Title: Mus musculus Snw1 (SNW domain-containing protein 1) (entries 1 to 186 of 373)

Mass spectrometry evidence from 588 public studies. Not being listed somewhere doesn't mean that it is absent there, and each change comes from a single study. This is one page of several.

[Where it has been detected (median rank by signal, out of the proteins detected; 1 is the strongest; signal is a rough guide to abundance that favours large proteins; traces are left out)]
* E0771 cells	#280 of 6000 (1 study)
* induced regulatory T cells	#300 of 3800 (1 study)
* CGR8 cells	#390 of 6000 (1 study)
* preMegE bone marrow progenitors	#410 of 4200 (1 study)
* preCFU-E bone marrow progenitors	#460 of 4400 (1 study)
* anterior presomitic mesoderm	#610 of 7500 (1 study)
* posterior presomitic mesoderm	#610 of 7400 (1 study)
* head	#550 of 5800 (1 study)
* hepatoma cells	#680 of 8600 (1 study)
* somites	#660 of 7500 (1 study)
* pluripotent stem cells	#660 of 7000 (1 study)
* spermatogonia	#640 of 5900 (2 studies, 520 to 750)
* Th2 cells	#700 of 7200 (2 studies, 560 to 850)
* B cells	#660 of 6000 (3 studies, 450 to 1500)
* activated CD4+ T cells	#580 of 4600 (2 studies, 510 to 660)
* T cells	#640 of 5100 (4 studies, 270 to 950)
* spleen B cells	#700 of 5900 (2 studies, 680 to 720)
* retinal progenitor cells	#630 of 4700 (1 study)
* Pfa1 cells	#590 of 4100 (1 study)
* embryo head	#820 of 7400 (1 study)
* neocortex	#690 of 5100 (1 study)
* CD8+ T cells	#790 of 6500 (14 studies, middle half 610 to 950)
* BMA3.1A7 cells	#720 of 5500 (1 study)
* spermatocytes	#820 of 7000 (1 study)
* MutuDC cells	#790 of 6400 (1 study)
* natural killer cells	#680 of 4600 (1 study)
* bone marrow pro/pre-B cells	#660 of 4200 (1 study)
* spinal cord stem cell cultures	#720 of 4900 (1 study)
* Th17 cells	#700 of 4600 (2 studies, 570 to 840)
* blood progenitor cells	#940 of 8300 (1 study)
* lymph node T cells	#880 of 7000 (1 study)
* J774A.1 cells	#830 of 5900 (1 study)
* Hoxb8 progenitor cells	#750 of 4800 (1 study)
* activated B cells	#970 of 7800 (2 studies, 680 to 1300)
* thymus	#1000 of 7800 (3 studies, 880 to 1500)
* naive CD8+ T cells	#790 of 4700 (2 studies, 710 to 870)
* forebrain excitatory neurons	#800 of 4700 (1 study)
* kidney medullary cells	#770 of 4200 (1 study)
* LLC cells	#880 of 5500 (1 study)
* Neuro-2a cells	#1000 of 6900 (3 studies, 720 to 5100)
* leukemia stem cells	#930 of 6100 (2 studies, 870 to 1000)
* MH22a cells	#950 of 6300 (1 study)
* cortical neurons (Mus musculus with West Nile virus)	#840 of 4800 (1 study)
* CD4+ T cells	#950 of 6100 (9 studies, middle half 800 to 1100)
* alveolar type 2 cells	#750 of 3700 (1 study)
* MEF cells	#890 of 5100 (1 study)
* dentate gyrus granule cell layer	#760 of 3700 (1 study)
* LM3 cells	#950 of 5800 (1 study)
* pancreatic epithelial cells	#950 of 5400 (1 study)
* B16 cells	#970 of 5600 (1 study)
* neural retina	#1000 of 6200 (2 studies, 1000 to 1100)
* IMG microglial cells	#1200 of 7700 (2 studies, 960 to 1400)
* lineage-negative bone marrow cells	#840 of 4000 (1 study)
* inhibitory forebrain neurons	#820 of 3800 (1 study)
* pre-B cells	#740 of 3000 (2 studies, 630 to 840)
* B16-F10 cells	#1200 of 7400 (1 study)
* cytotoxic T cells	#1100 of 6600 (5 studies, 740 to 1200)
* small cell lung cancer cells	#1000 of 5700 (1 study)
* colon epithelium (Mus musculus with Citrobacter rodentium)	#1100 of 6300 (1 study)
* peritoneal exudate cells	#950 of 4700 (1 study)
* neural progenitor cells	#940 of 4600 (2 studies, 770 to 1100)
* lung tumor	#980 of 5000 (2 studies, 710 to 1200)
* RAW264.7 cells	#980 of 4900 (5 studies, 340 to 1700)
* Renca cells	#430 of 920 (1 study)
* naive CD4+ T cells	#840 of 3500 (4 studies, 300 to 1100)
* lung fibroblasts	#1200 of 7100 (1 study)
* marginal zone B cells	#1000 of 4900 (1 study)
* fibroblasts	#1100 of 6400 (2 studies, 1100 to 1200)
* splenic marginal zone B cells	#1000 of 4900 (1 study)
* liver sinusoidal endothelial cells	#1200 of 6500 (1 study)
* pancreatic cancer organoids	#1000 of 5100 (1 study)
* olfactory bulb	#1000 of 5200 (2 studies, 750 to 1300)
* embryonic stem cells	#1000 of 5000 (25 studies, middle half 820 to 1200)
* hematopoietic stem cells	#580 of 1500 (3 studies, 460 to 650)
* gastruloids	#1100 of 5000 (1 study)
* C2C12 myotubes	#1100 of 5400 (2 studies, 72 to 2100)
* ovary	#1300 of 6900 (2 studies, 830 to 1700)
* immortalized bone marrow-derived macrophages	#1000 of 4400 (5 studies, 880 to 3200)
* spinal cord neural stem cells	#1100 of 5400 (1 study)
* BV-2 cells	#1200 of 6200 (3 studies, 1100 to 1700)
* renal proximal tubule cells	#700 of 2000 (1 study)
* neural stem cells	#950 of 3600 (4 studies, 680 to 1000)
* pancreatic cancer cells	#1300 of 7100 (1 study)
* mIMCD-3 cells	#1100 of 5100 (2 studies, 690 to 1600)
* intestine	#1400 of 7600 (3 studies, 1200 to 1900)
* LSK hematopoietic stem and progenitor cells	#630 of 1500 (1 study)
* tenocytes	#1300 of 6200 (1 study)
* Y1 cells	#960 of 3400 (1 study)
* immortalized macrophages	#1200 of 4900 (1 study)
* intestinal organoids	#1100 of 4600 (3 studies, 1000 to 1400)
* lung adenocarcinoma cells	#1300 of 5500 (1 study)
* jejunum	#1400 of 6700 (2 studies, 1100 to 1700)
* Ba/F3 cells	#1200 of 4900 (3 studies, 900 to 1400)
* kidney glomerulus	#1600 of 8800 (1 study)
* round spermatids	#1400 of 6100 (2 studies, 710 to 2000)
* frontal cortex	#1300 of 5400 (2 studies, 910 to 1600)
* mammary tumor cells	#910 of 2800 (2 studies, 780 to 1000)
* cecal submucosal edema	#790 of 2100 (1 study)
* CLU177 cells	#1100 of 4100 (1 study)
* fetal liver HSPCs	#1100 of 3800 (1 study)
* bone marrow inflammatory monocytes	#1400 of 6700 (1 study)
* AML12 cells	#1100 of 4100 (3 studies, 1000 to 1600)
* femur	#1400 of 6200 (1 study)
* T-cell blasts	#1100 of 4100 (1 study)
* intestinal crypts	#1100 of 3800 (2 studies, 840 to 1300)
* NIH-3T3 cells	#1300 of 4900 (7 studies, 820 to 1500)
* AML cells	#1300 of 5600 (1 study)
* cortical cultures	#930 of 2700 (2 studies, 360 to 1500)
* retina	#1000 of 3100 (15 studies, middle half 830 to 1500)
* dorsal root ganglion macrophages	#790 of 1900 (1 study)
* microglia	#1400 of 6100 (8 studies, middle half 920 to 1900)
* GT1-7 cells	#1200 of 4200 (1 study)
* NCU10K cells	#1100 of 3600 (1 study)
* bone marrow monocytes	#1200 of 4100 (1 study)
* muscle stem cells	#1400 of 5900 (2 studies)
* blastocyst	#1200 of 4300 (4 studies, 730 to 1500)
* pelvis	#1400 of 6100 (1 study)
* embryonic fibroblasts	#1300 of 5300 (24 studies, middle half 1100 to 1800)
* lung tumor-derived cells	#790 of 1800 (1 study)
* cortical neurons	#1400 of 5800 (6 studies, 590 to 2600)
* diaphragm	#1500 of 6100 (1 study)
* neuroblastoma tumor	#1800 of 8200 (2 studies, 1700 to 1800)
* Hoxb8-FL cells	#980 of 2600 (1 study)
* ML-1 cells	#1600 of 7000 (1 study)
* spleen	#1600 of 6300 (12 studies, middle half 1300 to 2300)
* colon crypt stem cells	#780 of 1600 (1 study)
* C2C12 cells	#1500 of 6100 (2 studies, 1200 to 1900)
* primary myoblasts	#1400 of 5000 (2 studies, 1000 to 1800)
* skin fibroblasts	#1400 of 5400 (1 study)
* embryonic cerebral cortex	#1600 of 6200 (2 studies)
* cortical GFP-negative cells	#1300 of 3900 (2 studies, 980 to 1500)
* colon epithelial cells	#1400 of 4700 (5 studies, 1000 to 2100)
* hematopoietic progenitor cells	#1700 of 6600 (1 study)
* testis	#1600 of 5900 (7 studies, 1300 to 2200)
* cerebral microvessels	#980 of 2300 (1 study)
* iKras PDAC cells	#1500 of 5100 (1 study)
* cardiac outflow tract	#1600 of 6200 (1 study)
* glomeruli	#2100 of 9700 (1 study)
* muscle satellite cells	#1100 of 2700 (1 study)
* cancer-associated fibroblasts	#1600 of 5500 (1 study)
* glomerulus	#1500 of 5100 (4 studies, 800 to 2300)
* splenic CD4+ T cells	#880 of 1700 (1 study)
* colon (Mus musculus with Citrobacter rodentium)	#1500 of 4700 (1 study)
* cortical cultures (Mus musculus with Human alphaherpesvirus 1)	#1400 of 4100 (1 study)
* EpH4 cells	#920 of 1800 (1 study)
* astrocytes	#1800 of 6800 (2 studies)
* Paneth cells (Mus musculus with Salmonella enterica)	#1500 of 4600 (1 study)
* forearm bone	#1800 of 6400 (1 study)
* peritoneal mast cells	#1500 of 4700 (1 study)
* Paneth cells	#1500 of 4600 (1 study)
* forebrain	#2000 of 7600 (1 study)
* colon absorptive progenitor cells	#930 of 1600 (1 study)
* macrophages	#1700 of 5500 (2 studies, 1600 to 1700)
* type II pneumocytes	#920 of 1600 (1 study)
* CT26 cells	#1100 of 2100 (1 study)
* cortical projection neurons	#870 of 1400 (1 study)
* calvaria	#1500 of 4600 (1 study)
* Pfa1 embryonic fibroblasts	#1000 of 1900 (1 study)
* pancreatic islets	#2000 of 7200 (4 studies, 1900 to 2200)
* activated splenocytes	#1700 of 5000 (1 study)
* hepatocytes	#1700 of 5300 (4 studies, 670 to 2300)
* Hoxb8-derived neutrophils	#1500 of 3900 (1 study)
* small intestine epithelium	#1600 of 4200 (2 studies, 1000 to 2100)
* intestinal epithelial cells	#2100 of 7300 (1 study)
* tail tendon	#1200 of 2300 (1 study)
* paw skin	#2000 of 6900 (2 studies, 1800 to 2200)
* blood basophils	#1500 of 3700 (1 study)
* podocytes	#1800 of 5500 (2 studies, 1600 to 2100)
* cultured microglia	#2100 of 7000 (1 study)
* bone marrow-derived macrophages	#1900 of 5600 (10 studies, middle half 1500 to 2200)
* peritoneal macrophages	#2100 of 6800 (1 study)
* colon enterocytes	#980 of 1500 (1 study)
* bone marrow neutrophils	#1600 of 4000 (3 studies, 1600 to 1900)
* cerebellum	#1900 of 5700 (8 studies, middle half 1500 to 2100)
* splenic red pulp macrophages	#2100 of 6400 (1 study)
* cochlea	#1000 of 1500 (1 study)
* RIL-175 cells	#1200 of 1900 (1 study)
* osteoclasts	#1600 of 3400 (1 study)
* bone marrow-derived dendritic cells	#1500 of 3200 (1 study)
* morula	#1800 of 4300 (2 studies, 1700 to 1800)
* reprogrammed hepatocytes	#1700 of 3800 (1 study)
* skeletal muscle	#1900 of 5100 (4 studies, 1200 to 3100)
* activated T cells	#1300 of 2300 (1 study)
* bone marrow	#1800 of 4400 (4 studies, 1200 to 3200)
* liver endothelial cells	#1700 of 4100 (1 study)
* embryo	#2000 of 5400 (2 studies, 670 to 3400)